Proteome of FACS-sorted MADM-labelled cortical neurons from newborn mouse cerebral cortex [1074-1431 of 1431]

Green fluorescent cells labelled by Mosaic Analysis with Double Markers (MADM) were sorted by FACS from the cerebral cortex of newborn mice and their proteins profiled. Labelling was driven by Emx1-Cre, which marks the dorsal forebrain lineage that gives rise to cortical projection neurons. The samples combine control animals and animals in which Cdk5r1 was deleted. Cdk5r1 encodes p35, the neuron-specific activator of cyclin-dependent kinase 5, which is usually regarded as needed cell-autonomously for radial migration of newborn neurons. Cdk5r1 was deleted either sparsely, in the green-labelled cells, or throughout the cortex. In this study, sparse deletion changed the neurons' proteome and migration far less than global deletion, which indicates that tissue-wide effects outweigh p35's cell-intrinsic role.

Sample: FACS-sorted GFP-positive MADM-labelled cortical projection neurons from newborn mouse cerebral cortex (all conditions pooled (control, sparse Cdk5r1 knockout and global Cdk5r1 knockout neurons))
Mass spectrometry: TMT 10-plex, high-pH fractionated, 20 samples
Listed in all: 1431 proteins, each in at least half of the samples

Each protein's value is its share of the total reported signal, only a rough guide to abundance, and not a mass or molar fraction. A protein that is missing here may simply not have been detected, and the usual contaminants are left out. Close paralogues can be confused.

| Gene | Description | Amount (ppm) | Detected in |
| --- | --- | --- | --- |
| Nudt5 | ADP-sugar pyrophosphatase | 91 | 20/20 |
| Hspa12a | Heat shock 70 kDa protein 12A | 91 | 19/20 |
| Rnf20 | E3 ubiquitin-protein ligase BRE1A | 91 | 10/20 |
| Wdr3 | WD repeat-containing protein 3 | 91 | 20/20 |
| Bcl11a | BCL11 transcription factor A | 91 | 10/20 |
| Gtf2e2 | General transcription factor IIE subunit 2 | 91 | 10/20 |
| Nup133 | Nuclear pore complex protein Nup133 | 90 | 20/20 |
| Rab14 | Ras-related protein Rab-14 | 90 | 20/20 |
| Scpep1 | Retinoid-inducible serine carboxypeptidase | 89 | 20/20 |
| Ptpa | Serine/threonine-protein phosphatase 2A activator | 89 | 20/20 |
| Lsm2 | U6 snRNA-associated Sm-like protein LSm2 | 89 | 10/20 |
| Fubp3 | Far upstream element (FUSE) binding protein 3 | 88 | 20/20 |
| Eif3h | Eukaryotic translation initiation factor 3 subunit H | 88 | 19/20 |
| Mri1 | Methylthioribose-1-phosphate isomerase | 88 | 13/20 |
| Ezr | Ezrin | 88 | 20/20 |
| Alg2 | Alpha-1,3/1,6-mannosyltransferase ALG2 | 88 | 20/20 |
| Ddx42 | ATP-dependent RNA helicase DDX42 | 87 | 20/20 |
| Txlna | Alpha-taxilin | 87 | 10/20 |
| Gatad2a | Transcriptional repressor p66 alpha | 87 | 20/20 |
| Stt3a | Dolichyl-diphosphooligosaccharide--protein glycosyltransferase subunit STT3A | 86 | 20/20 |
| Rbm26 | RNA-binding protein 26 | 85 | 20/20 |
| Ndufb5 | NADH dehydrogenase [ubiquinone] 1 beta subcomplex subunit 5, mitochondrial | 85 | 18/20 |
| Nbea | Neurobeachin | 85 | 19/20 |
| U2surp | U2 snRNP-associated SURP motif-containing protein | 85 | 20/20 |
| Qdpr | Dihydropteridine reductase | 84 | 20/20 |
| Aldh6a1 | Methylmalonate-semialdehyde/malonate-semialdehyde dehydrogenase [acylating], mitochondrial | 84 | 19/20 |
| Ptges | Prostaglandin E synthase | 84 | 19/20 |
| Ndufs4 | NADH dehydrogenase [ubiquinone] iron-sulfur protein 4, mitochondrial | 84 | 20/20 |
| Arpc1b | Actin-related protein 2/3 complex subunit 1B | 84 | 19/20 |
| Shtn1 | Shootin-1 | 84 | 10/20 |
| Ugp2 | UTP--glucose-1-phosphate uridylyltransferase | 84 | 20/20 |
| Acadm | Medium-chain specific acyl-CoA dehydrogenase, mitochondrial | 83 | 20/20 |
| Plaa | Phospholipase A-2-activating protein | 82 | 20/20 |
| Cdc23 | Cell division cycle protein 23 homolog | 82 | 19/20 |
| Akap9 | A-kinase anchor protein 9 | 81 | 19/20 |
| Bclaf1 | Bcl-2-associated transcription factor 1 | 81 | 20/20 |
| Tyrp1 | 5,6-dihydroxyindole-2-carboxylic acid oxidase | 81 | 18/20 |
| Ftsj3 | pre-rRNA 2'-O-ribose RNA methyltransferase FTSJ3 | 80 | 10/20 |
| Trip13 | Pachytene checkpoint protein 2 homolog | 80 | 19/20 |
| Sltm | SAFB-like transcription modulator | 79 | 10/20 |
| Pgam5 | Serine/threonine-protein phosphatase PGAM5, mitochondrial | 79 | 20/20 |
| Picalm | Phosphatidylinositol-binding clathrin assembly protein | 79 | 19/20 |
| Csk | Tyrosine-protein kinase CSK | 79 | 10/20 |
| Herc1 | HECT-type E3 ubiquitin transferase | 78 | 10/20 |
| Vcam1 | Vascular cell adhesion protein 1 | 78 | 10/20 |
| Pfkp | ATP-dependent 6-phosphofructokinase, platelet type | 77 | 20/20 |
| Aarsd1 | Alanyl-tRNA editing protein Aarsd1 | 77 | 10/20 |
| Galk1 | Galactokinase | 77 | 20/20 |
| Pip4k2b/Pip4k2a | Phosphatidylinositol 5-phosphate 4-kinase type-2 beta | 77 | 20/20 |
| Erp29 | Endoplasmic reticulum resident protein 29 | 77 | 19/20 |
| Purb | Transcriptional regulator protein Pur-beta | 76 | 20/20 |
| Ifit1 | Antiviral innate immune response effector IFIT1 | 76 | 10/20 |
| Hagh | Hydroxyacylglutathione hydrolase, mitochondrial | 76 | 20/20 |
| Hsd17b4 | Peroxisomal multifunctional enzyme type 2 | 76 | 19/20 |
| Pgm1 | Phosphoglucomutase-1 | 76 | 20/20 |
| Hmgn5 | High mobility group nucleosome-binding domain-containing protein 5 | 76 | 20/20 |
| Erlin2/Erlin1 | Erlin-2 | 75 | 19/20 |
| Psme2 | Proteasome activator complex subunit 2 | 75 | 19/20 |
| Nup50 | Nuclear pore complex protein Nup50 | 75 | 20/20 |
| Arl8b/Arl8a | ADP-ribosylation factor-like protein 8B | 75 | 10/20 |
| Mcm2 | DNA replication licensing factor MCM2 | 75 | 19/20 |
| Ncbp1 | Nuclear cap-binding protein subunit 1 | 74 | 17/20 |
| Wiz | Protein Wiz | 74 | 20/20 |
| Grpel1 | GrpE protein homolog 1, mitochondrial | 74 | 19/20 |
| Zpr1 | Zinc finger protein ZPR1 | 73 | 20/20 |
| Mia3 | Transport and Golgi organization protein 1 homolog | 73 | 20/20 |
| Pnpt1 | Polyribonucleotide nucleotidyltransferase 1, mitochondrial | 73 | 18/20 |
| Sbds | Ribosome maturation protein SBDS | 73 | 19/20 |
| Cast | Calpastatin | 73 | 20/20 |
| Skp1 | S-phase kinase-associated protein 1 | 73 | 20/20 |
| Cnpy3 | Protein canopy homolog 3 | 73 | 14/20 |
| Opa1 | Dynamin-like GTPase OPA1, mitochondrial | 72 | 10/20 |
| Fam50a/Fam50b | Protein FAM50A | 72 | 20/20 |
| Ehd4 | EH domain-containing protein 4 | 72 | 19/20 |
| Srp54 | Signal recognition particle subunit SRP54 | 72 | 10/20 |
| Rbm12 | RNA-binding protein 12 | 72 | 10/20 |
| Tmem109 | Voltage-gated monoatomic cation channel TMEM109 | 72 | 19/20 |
| Golga2 | Golgin subfamily A member 2 | 71 | 10/20 |
| Nae1 | NEDD8-activating enzyme E1 regulatory subunit | 71 | 20/20 |
| Apip | Methylthioribulose-1-phosphate dehydratase | 71 | 20/20 |
| Nap1l1 | Nucleosome assembly protein 1-like 1 | 71 | 20/20 |
| Samhd1 | Deoxynucleoside triphosphate triphosphohydrolase SAMHD1 | 70 | 20/20 |
| Med1 | Mediator of RNA polymerase II transcription subunit 1 | 70 | 20/20 |
| Kdm3b | Lysine-specific demethylase 3B | 69 | 20/20 |
| Sdhb | Succinate dehydrogenase [ubiquinone] iron-sulfur subunit, mitochondrial | 69 | 20/20 |
| Impdh2 | Inosine-5'-monophosphate dehydrogenase 2 | 69 | 19/20 |
| Nsdhl | Sterol-4-alpha-carboxylate 3-dehydrogenase, decarboxylating | 69 | 18/20 |
| Ddx18 | ATP-dependent RNA helicase DDX18 | 68 | 20/20 |
| Snx27 | Sorting nexin-27 | 68 | 20/20 |
| Larp1 | La-related protein 1 | 68 | 20/20 |
| Csrp1 | Cysteine and glycine-rich protein 1 | 68 | 20/20 |
| Pop1 | Processing of precursor 1, ribonuclease P/MRP family, (S. cerevisiae) | 68 | 20/20 |
| Capn2 | Calpain-2 catalytic subunit | 68 | 10/20 |
| Acy1 | Aminoacylase-1 | 67 | 10/20 |
| Oat | Ornithine aminotransferase, mitochondrial | 67 | 20/20 |
| Dnpep | Aspartyl aminopeptidase | 67 | 20/20 |
| Vwa5a | von Willebrand factor A domain-containing protein 5A | 67 | 20/20 |
| Bub3 | Mitotic checkpoint protein BUB3 | 67 | 19/20 |
| Git2 | ARF GTPase-activating protein GIT2 | 66 | 20/20 |
| Ptpn1 | Tyrosine-protein phosphatase non-receptor type 1 | 66 | 10/20 |
| Cul3 | Cullin-3 | 66 | 10/20 |
| Fn3krp | Ketosamine-3-kinase | 66 | 10/20 |
| Scaf8 | SR-related and CTD-associated factor 8 | 66 | 10/20 |
| Rnpep | Aminopeptidase B | 66 | 13/20 |
| Trio/Kalrn | Triple functional domain protein | 65 | 19/20 |
| Vps26a | Vacuolar protein sorting-associated protein 26A | 65 | 20/20 |
| Wdr33 | pre-mRNA 3' end processing protein WDR33 | 65 | 10/20 |
| Nt5c3b | 7-methylguanosine phosphate-specific 5'-nucleotidase | 65 | 10/20 |
| Strn3 | Striatin-3 | 65 | 20/20 |
| Srp72 | Signal recognition particle subunit SRP72 | 65 | 10/20 |
| Get3 | ATPase GET3 | 64 | 20/20 |
| Atl3 | Atlastin-3 | 64 | 20/20 |
| Cdk2 | Cyclin-dependent kinase 2 | 64 | 10/20 |
| Rnf213 | E3 ubiquitin-protein ligase RNF213 | 64 | 10/20 |
| Znf22 | Zinc finger protein 22 | 63 | 10/20 |
| Epb41l3 | Band 4.1-like protein 3 | 63 | 10/20 |
| Tmed7 | Transmembrane emp24 domain-containing protein 7 | 63 | 20/20 |
| Sec23a | Protein transport protein Sec23A | 63 | 18/20 |
| Lamp2 | Lysosome-associated membrane glycoprotein 2 | 63 | 20/20 |
| Cadps | Calcium-dependent secretion activator 1 | 63 | 10/20 |
| Nup153 | Nuclear pore complex protein Nup153 | 62 | 20/20 |
| Dus3l | tRNA-dihydrouridine(47) synthase [NAD(P)(+)]-like | 62 | 20/20 |
| Glul | Glutamine synthetase | 62 | 18/20 |
| Ankrd17 | Ankyrin repeat domain-containing protein 17 | 62 | 18/20 |
| P4ha1 | Prolyl 4-hydroxylase subunit alpha-1 | 62 | 10/20 |
| Ak3 | GTP:AMP phosphotransferase AK3, mitochondrial | 62 | 19/20 |
| Tcea1 | Transcription elongation factor A protein 1 | 62 | 20/20 |
| Pds5b | Sister chromatid cohesion protein PDS5 homolog B | 62 | 20/20 |
| Cstf2/Cstf2t | Cleavage stimulation factor subunit 2 | 62 | 15/20 |
| Nop53 | Ribosome biogenesis protein NOP53 | 62 | 10/20 |
| Rai14 | Ankycorbin | 61 | 20/20 |
| Aacs | Acetoacetyl-CoA synthetase | 61 | 20/20 |
| Usp10 | Ubiquitin carboxyl-terminal hydrolase 10 | 61 | 10/20 |
| Mad2l1 | Mitotic spindle assembly checkpoint protein MAD2A | 60 | 20/20 |
| Tor1aip1 | Torsin-1A-interacting protein 1 | 60 | 14/20 |
| Grb2 | Growth factor receptor-bound protein 2 | 60 | 20/20 |
| Dlgap4 | Disks large-associated protein 4 | 60 | 10/20 |
| Rbfox1/Rbfox2 | RNA binding protein fox-1 homolog 1 | 60 | 20/20 |
| Nenf | Neudesin | 59 | 16/20 |
| Exosc10 | Exosome complex component 10 | 59 | 10/20 |
| Kif3a | Kinesin-like protein KIF3A | 59 | 10/20 |
| Rsl1d1 | Ribosomal L1 domain-containing protein 1 | 59 | 10/20 |
| Plin3 | Perilipin-3 | 59 | 20/20 |
| Prrc2c | Protein PRRC2C | 58 | 20/20 |
| Zyx | Zyxin | 58 | 19/20 |
| Gfpt1 | Glutamine--fructose-6-phosphate aminotransferase [isomerizing] 1 | 58 | 20/20 |
| Wdr47 | WD repeat-containing protein 47 | 58 | 10/20 |
| Dnajb12 | DnaJ homolog subfamily B member 12 | 58 | 20/20 |
| Rrp12 | RRP12-like protein | 57 | 10/20 |
| Ttll12 | Tubulin--tyrosine ligase-like protein 12 | 57 | 20/20 |
| Psmb3 | Proteasome subunit beta type-3 | 57 | 18/20 |
| Fech | Ferrochelatase, mitochondrial | 57 | 20/20 |
| Pmpcb | Mitochondrial-processing peptidase subunit beta | 57 | 19/20 |
| Dap | Death-associated protein 1 | 57 | 19/20 |
| Prxl2a | Peroxiredoxin-like 2A | 56 | 19/20 |
| Ahcyl1/Ahcyl2 | S-adenosylhomocysteine hydrolase-like protein 1 | 56 | 20/20 |
| Tdp1 | Tyrosyl-DNA phosphodiesterase 1 | 55 | 10/20 |
| Golgb1 | Golgin B1 | 55 | 10/20 |
| Znf462 | Zinc finger protein 462 | 55 | 10/20 |
| Timm44 | Mitochondrial import inner membrane translocase subunit TIM44 | 54 | 17/20 |
| Fkbp3 | Peptidyl-prolyl cis-trans isomerase FKBP3 | 54 | 19/20 |
| Crkl | Crk-like protein | 54 | 19/20 |
| Naa10 | N-alpha-acetyltransferase 10 | 54 | 20/20 |
| Blvra | Biliverdin reductase A | 54 | 16/20 |
| Atp5me | ATP synthase F(0) complex subunit e, mitochondrial | 54 | 20/20 |
| Fkbp9 | Peptidyl-prolyl cis-trans isomerase FKBP9 | 53 | 20/20 |
| Lancl1 | Glutathione S-transferase LANCL1 | 53 | 19/20 |
| Septin5 | Septin-5 | 53 | 20/20 |
| Slmap | Sarcolemmal membrane-associated protein | 53 | 20/20 |
| Mapk3 | Mitogen-activated protein kinase 3 | 53 | 18/20 |
| Usp39 | Ubiquitin carboxyl-terminal hydrolase 39 | 53 | 19/20 |
| Cxadr/Cyp19a1 | Coxsackievirus and adenovirus receptor homolog | 52 | 10/20 |
| Ube2v2 | Ubiquitin-conjugating enzyme E2 variant 2 | 52 | 20/20 |
| Eif2a | Eukaryotic translation initiation factor 2A | 51 | 19/20 |
| Gnl3 | Guanine nucleotide-binding protein-like 3 | 50 | 18/20 |
| Spag9 | C-Jun-amino-terminal kinase-interacting protein 4 | 50 | 20/20 |
| Slc25a24 | Mitochondrial adenyl nucleotide antiporter SLC25A24 | 50 | 15/20 |
| Nup88 | Nuclear pore complex protein Nup88 | 50 | 18/20 |
| Rab5b | Ras-related protein Rab-5B | 49 | 20/20 |
| Ubxn1 | UBX domain-containing protein 1 | 49 | 16/20 |
| Ogdh | 2-oxoglutarate dehydrogenase complex component E1 | 49 | 20/20 |
| Ifi47 | GTP-binding protein | 49 | 10/20 |
| Snx1 | Sorting nexin-1 | 49 | 15/20 |
| Dpysl4 | Dihydropyrimidinase-related protein 4 | 49 | 17/20 |
| Zc2hc1a | Zinc finger C2HC domain-containing protein 1A | 48 | 10/20 |
| Uchl5 | Ubiquitin carboxyl-terminal hydrolase isozyme L5 | 48 | 19/20 |
| Eci1 | Enoyl-CoA delta isomerase 1, mitochondrial | 48 | 19/20 |
| Morf4l1/Morf4l2 | Mortality factor 4-like protein 1 | 48 | 20/20 |
| Cbfb | Core-binding factor subunit beta | 47 | 10/20 |
| Gtpbp1 | GTP-binding protein 1 | 47 | 19/20 |
| Pfkl | ATP-dependent 6-phosphofructokinase, liver type | 47 | 10/20 |
| Gdpd1 | Lysophospholipase D GDPD1 | 47 | 16/20 |
| Eif3k | Eukaryotic translation initiation factor 3 subunit K | 47 | 15/20 |
| Mrpl12 | Large ribosomal subunit protein bL12m | 47 | 18/20 |
| FAM120A | Constitutive coactivator of PPAR-gamma-like protein 1 | 45 | 10/20 |
| Aldh9a1 | 4-trimethylaminobutyraldehyde dehydrogenase | 45 | 20/20 |
| Ddost | Dolichyl-diphosphooligosaccharide--protein glycosyltransferase 48 kDa subunit | 45 | 19/20 |
| Cfdp1 | Craniofacial development protein 1 | 45 | 10/20 |
| Nup155 | Nuclear pore complex protein Nup155 | 45 | 19/20 |
| Chmp4b | Charged multivesicular body protein 4b | 45 | 19/20 |
| Ppat | Amidophosphoribosyltransferase | 45 | 17/20 |
| Cnbp | CCHC-type zinc finger nucleic acid binding protein | 45 | 14/20 |
| Tuba4a | Tubulin alpha-4A chain | 45 | 18/20 |
| Cpsf3 | Cleavage and polyadenylation specificity factor subunit 3 | 44 | 18/20 |
| Acad9 | Complex I assembly factor ACAD9, mitochondrial | 43 | 10/20 |
| Raver1 | Ribonucleoprotein PTB-binding 1 | 43 | 20/20 |
| Xpo5 | Exportin-5 | 43 | 19/20 |
| Npepl1 | Probable aminopeptidase NPEPL1 | 43 | 10/20 |
| Emc1 | ER membrane protein complex subunit 1 | 43 | 10/20 |
| Srp14 | Signal recognition particle 14 kDa protein | 43 | 10/20 |
| Acads | Short-chain specific acyl-CoA dehydrogenase, mitochondrial | 43 | 10/20 |
| Nup62 | Nuclear pore glycoprotein p62 | 43 | 20/20 |
| Chchd3 | MICOS complex subunit Mic19 | 43 | 19/20 |
| Ctbp2 | C-terminal-binding protein 2 | 43 | 19/20 |
| Pdxdc1 | Pyridoxal-dependent decarboxylase domain-containing protein 1 | 43 | 19/20 |
| Tpd52l2 | Tumor protein D54 | 42 | 10/20 |
| Pum3 | Pumilio homolog 3 | 42 | 20/20 |
| Lmo7 | LIM domain only 7 | 42 | 10/20 |
| Zbtb18 | Zinc finger and BTB domain-containing protein 18 | 42 | 15/20 |
| Fam76a | Protein FAM76A | 42 | 10/20 |
| Cttnbp2nl | CTTNBP2 N-terminal-like protein | 42 | 17/20 |
| Jpt2 | Jupiter microtubule associated homolog 2 | 42 | 17/20 |
| Nufip2 | FMR1-interacting protein NUFIP2 | 42 | 10/20 |
| Papola | Poly(A) polymerase alpha | 41 | 10/20 |
| Ckap5 | Cytoskeleton-associated protein 5 | 41 | 19/20 |
| Prkra | Interferon-inducible double-stranded RNA-dependent protein kinase activator A | 41 | 20/20 |
| Ylpm1 | YLP motif-containing protein 1 | 41 | 20/20 |
| Cnot1 | CCR4-NOT transcription complex subunit 1 | 41 | 10/20 |
| Zc3h11a | Zinc finger CCCH domain-containing protein 11A | 40 | 10/20 |
| Ampd3 | AMP deaminase 3 | 40 | 19/20 |
| Fth1 | Ferritin heavy chain | 40 | 18/20 |
| Jpt1 | Jupiter microtubule associated homolog 1 | 40 | 17/20 |
| Gpsm1 | G-protein-signaling modulator 1 | 40 | 10/20 |
| Ybx3/Ybx2 | Y-box-binding protein 3 | 40 | 18/20 |
| Nup54 | Nuclear pore complex protein Nup54 | 40 | 11/20 |
| Pycr2 | Pyrroline-5-carboxylate reductase 2 | 40 | 19/20 |
| Rsu1 | Ras suppressor protein 1 | 40 | 20/20 |
| Dnajc19 | Mitochondrial import inner membrane translocase subunit TIM14 | 40 | 19/20 |
| H2-D1/H2-L/H2-Q8/… | H-2 class I histocompatibility antigen, D-B alpha chain | 39 | 10/20 |
| Rbm39 | RNA-binding protein 39 | 39 | 19/20 |
| Ik | Protein Red | 39 | 13/20 |
| Pabpn1 | Polyadenylate-binding protein 2 | 39 | 20/20 |
| Gtf3c1 | General transcription factor 3C polypeptide 1 | 39 | 10/20 |
| Tagln3 | Transgelin-3 | 39 | 16/20 |
| Ipo4 | Importin-4 | 38 | 17/20 |
| Anp32b | Acidic leucine-rich nuclear phosphoprotein 32 family member B | 38 | 14/20 |
| Cirbp | Cold-inducible RNA-binding protein | 38 | 19/20 |
| Dbn1 | Drebrin | 38 | 20/20 |
| Bud31 | Protein BUD31 homolog | 38 | 20/20 |
| Tdg | G/T mismatch-specific thymine DNA glycosylase | 38 | 10/20 |
| Unk | RING finger protein unkempt homolog | 38 | 10/20 |
| Tpm2 | Tropomyosin beta chain | 38 | 10/20 |
| Bod1l | Biorientation of chromosomes in cell division protein 1-like 1 | 38 | 14/20 |
| Itgb1 | Integrin beta-1 | 38 | 20/20 |
| Ubl4a | Ubiquitin-like protein 4A | 37 | 20/20 |
| Utp20 | Small subunit processome component 20 homolog | 37 | 20/20 |
| Son | Protein SON | 37 | 11/20 |
| Phf3 | PHD finger protein 3 | 37 | 20/20 |
| Crk | Adapter molecule crk | 37 | 19/20 |
| Snrpa1 | U2 small nuclear ribonucleoprotein A' | 37 | 10/20 |
| Gsdmd | Gasdermin-D | 36 | 10/20 |
| Lrrc47 | Leucine-rich repeat-containing protein 47 | 36 | 10/20 |
| Lrp1 | Prolow-density lipoprotein receptor-related protein 1 | 36 | 10/20 |
| Adsl | Adenylosuccinate lyase | 36 | 19/20 |
| Agfg1 | Arf-GAP domain and FG repeat-containing protein 1 | 35 | 12/20 |
| Ppic | Peptidyl-prolyl cis-trans isomerase C | 35 | 13/20 |
| Rpa3 | Replication protein A 14 kDa subunit | 35 | 10/20 |
| Slc12a2 | Solute carrier family 12 member 2 | 35 | 10/20 |
| Slc25a12 | Electrogenic aspartate/glutamate antiporter SLC25A12, mitochondrial | 34 | 18/20 |
| Dab2 | Disabled homolog 2 | 34 | 19/20 |
| Edf1 | Endothelial differentiation-related factor 1 | 34 | 20/20 |
| Ppp2r5c | Serine/threonine-protein phosphatase 2A 56 kDa regulatory subunit gamma isoform | 33 | 10/20 |
| Rhog | Rho-related GTP-binding protein RhoG | 33 | 17/20 |
| Cnpy2 | Protein canopy homolog 2 | 33 | 18/20 |
| Nup214 | Nuclear pore complex protein Nup214 | 33 | 17/20 |
| Wdr18 | WD repeat-containing protein 18 | 33 | 17/20 |
| Acot7 | Cytosolic acyl coenzyme A thioester hydrolase | 33 | 10/20 |
| Nol10 | Nucleolar protein 10 | 33 | 17/20 |
| Nup93 | Nuclear pore complex protein Nup93 | 32 | 14/20 |
| Pcmt1 | Protein-L-isoaspartate(D-aspartate) O-methyltransferase | 32 | 19/20 |
| Gcat | 2-amino-3-ketobutyrate coenzyme A ligase, mitochondrial | 31 | 17/20 |
| Asl | Argininosuccinate lyase | 31 | 18/20 |
| Champ1 | Chromosome alignment-maintaining phosphoprotein 1 | 31 | 17/20 |
| Dnm2/Dnm3 | Dynamin-2 | 31 | 10/20 |
| Copg1 | Coatomer subunit gamma-1 | 31 | 19/20 |
| RO60 | RNA-binding protein Ro60 | 31 | 19/20 |
| Rif1 | Telomere-associated protein RIF1 | 31 | 10/20 |
| Nsf | Vesicle-fusing ATPase | 31 | 16/20 |
| Sec23b | Protein transport protein Sec23B | 30 | 19/20 |
| Nup210 | Nuclear pore membrane glycoprotein 210 | 30 | 10/20 |
| Ndufa13 | NADH dehydrogenase [ubiquinone] 1 alpha subcomplex subunit 13 | 30 | 10/20 |
| Lig3 | DNA ligase 3 | 30 | 10/20 |
| Atp2b1 | Plasma membrane calcium-transporting ATPase 1 | 30 | 10/20 |
| Eif2b3 | Translation initiation factor eIF2B subunit gamma | 30 | 18/20 |
| Lman2 | Vesicular integral-membrane protein VIP36 | 29 | 18/20 |
| Patz1 | POZ (BTB) and AT hook-containing zinc finger 1 | 29 | 10/20 |
| Apmap | Adipocyte plasma membrane-associated protein | 29 | 10/20 |
| Sel1l | Protein sel-1 homolog 1 | 28 | 20/20 |
| Clip1 | CAP-Gly domain-containing linker protein 1 | 28 | 10/20 |
| Slc25a13 | Electrogenic aspartate/glutamate antiporter SLC25A13, mitochondrial | 28 | 10/20 |
| Cyfip1/Cyfip2 | Cytoplasmic FMR1-interacting protein 1 | 28 | 20/20 |
| Pcca | Propionyl-CoA carboxylase alpha chain, mitochondrial | 28 | 10/20 |
| Ap3b1 | AP-3 complex subunit beta-1 | 27 | 18/20 |
| Gtf3c2 | General transcription factor 3C polypeptide 2 | 27 | 10/20 |
| Aip | AH receptor-interacting protein | 27 | 16/20 |
| Cpe | Carboxypeptidase E | 27 | 10/20 |
| Idi1 | Isopentenyl-diphosphate Delta-isomerase 1 | 26 | 10/20 |
| Srgap2 | SLIT-ROBO Rho GTPase-activating protein 2 | 26 | 10/20 |
| Abi1 | Abl interactor 1 | 26 | 10/20 |
| Mcam | Cell surface glycoprotein MUC18 | 25 | 10/20 |
| Ube2k | Ubiquitin-conjugating enzyme E2 K | 25 | 10/20 |
| Ergic1 | Endoplasmic reticulum-Golgi intermediate compartment protein 1 | 25 | 17/20 |
| Thop1 | Thimet oligopeptidase | 24 | 20/20 |
| Crnkl1 | Crooked neck-like protein 1 | 24 | 10/20 |
| Prmt5 | Protein arginine N-methyltransferase 5 | 24 | 10/20 |
| Sri | Sorcin | 24 | 17/20 |
| Hibadh | 3-hydroxyisobutyrate dehydrogenase, mitochondrial | 24 | 16/20 |
| Abr | Active breakpoint cluster region-related protein | 23 | 10/20 |
| Trim33 | E3 ubiquitin-protein ligase TRIM33 | 23 | 16/20 |
| Eif3g | Eukaryotic translation initiation factor 3 subunit G | 23 | 10/20 |
| Pdcl3 | Phosducin-like protein 3 | 23 | 19/20 |
| Hm13 | Signal peptide peptidase | 22 | 10/20 |
| Pbrm1 | Protein polybromo-1 | 22 | 10/20 |
| Eif3m | Eukaryotic translation initiation factor 3 subunit M | 22 | 16/20 |
| Itgav | Integrin alpha-V | 21 | 10/20 |
| Zmynd8 | Zinc finger, MYND-type containing 8 | 21 | 17/20 |
| Rrm2 | Ribonucleoside-diphosphate reductase subunit M2 | 21 | 18/20 |
| Hk2 | Hexokinase-2 | 20 | 14/20 |
| Fermt2 | Fermitin family homolog 2 | 20 | 10/20 |
| Mpst | 3-mercaptopyruvate sulfurtransferase | 20 | 10/20 |
| Ctsz | Cathepsin Z | 20 | 14/20 |
| Capns1 | Calpain small subunit 1 | 20 | 10/20 |
| Eif6 | Eukaryotic translation initiation factor 6 | 19 | 14/20 |
| Spen | Msx2-interacting protein | 19 | 16/20 |
| Gpc4/Gpc6 | Glypican-4 | 19 | 16/20 |
| Vps35 | Vacuolar protein sorting-associated protein 35 | 19 | 10/20 |
| Farp1 | FERM, ARHGEF and pleckstrin domain-containing protein 1 | 19 | 10/20 |
| Ankfy1 | Rabankyrin-5 | 19 | 10/20 |
| Tes | Testin | 19 | 10/20 |
| Pck2 | Phosphoenolpyruvate carboxykinase [GTP], mitochondrial | 19 | 10/20 |
| Plxna4 | Plexin-A4 | 18 | 10/20 |
| Cbr1 | Carbonyl reductase [NADPH] 1 | 18 | 15/20 |
| Ppp1r12a | Protein phosphatase 1 regulatory subunit 12A | 18 | 10/20 |
| Mvd | Diphosphomevalonate decarboxylase | 18 | 14/20 |
| Polr2b | DNA-directed RNA polymerase II subunit RPB2 | 18 | 14/20 |
| Gng12 | Guanine nucleotide-binding protein G(I)/G(S)/G(O) subunit gamma-12 | 18 | 10/20 |
| Eps8 | Epidermal growth factor receptor kinase substrate 8 | 18 | 14/20 |
| Nelfa | Negative elongation factor A | 16 | 10/20 |
| Atad3a | ATPase family AAA domain-containing protein 3A | 16 | 10/20 |
| Gne | Bifunctional UDP-N-acetylglucosamine 2-epimerase/N-acetylmannosamine kinase | 16 | 10/20 |
| Lonp1 | Lon protease homolog, mitochondrial | 16 | 18/20 |
| Acot13 | Acyl-coenzyme A thioesterase 13 | 16 | 10/20 |
| Sun2 | SUN domain-containing protein 2 | 13 | 15/20 |
| Gaa | Lysosomal alpha-glucosidase | 13 | 10/20 |
| Sf1 | Splicing factor 1 | 12 | 10/20 |
| Gls | Glutaminase kidney isoform, mitochondrial | 10 | 12/20 |
| Ubap2 | Ubiquitin-associated protein 2 | 9.7 | 10/20 |
| Nln | Neurolysin, mitochondrial | 8.6 | 10/20 |